# Eukaryotic peptide chain release factor subunit 1-3 (ERF1-3), Arabidopsis thaliana

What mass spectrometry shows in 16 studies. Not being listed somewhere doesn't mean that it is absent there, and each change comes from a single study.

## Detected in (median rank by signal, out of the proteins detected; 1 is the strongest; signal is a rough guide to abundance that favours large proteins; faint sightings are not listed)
• leaf epidermis (Arabidopsis thaliana with Fusarium graminearum): no. 1400 of 3600 (1 study)
• seedling (Arabidopsis thaliana with Actinacidiphila bryophytorum): no. 1200 of 2400 (1 study)
• seedling (Arabidopsis thaliana with Actinacidiphila cocklensis): no. 1200 of 2400 (1 study)
• mature pollen: no. 2100 of 3700 (1 study)
• leaf epidermis: no. 2100 of 3700 (1 study)
• seedling: no. 2500 of 5200 (8 studies, middle half 1900 to 2700)
• leaf: no. 2300 of 4300 (1 study)
• shoot: no. 2700 of 6000 (3 studies, 1400 to 3000)
• root: no. 3100 of 6600 (3 studies, 2100 to 3900)
• whole plant: no. 3800 of 7700 (2 studies, 1300 to 6300)

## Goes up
• seedlings of Arabidopsis thaliana Col-0 | gun1-101 clpc1 double mutant (20 days) vs wild type (11 days) | 1.6x (n=3)

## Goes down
• Arabidopsis thaliana Col-0 plants | nitrogen starvation vs control with nitrogen | 1.6x (n=4)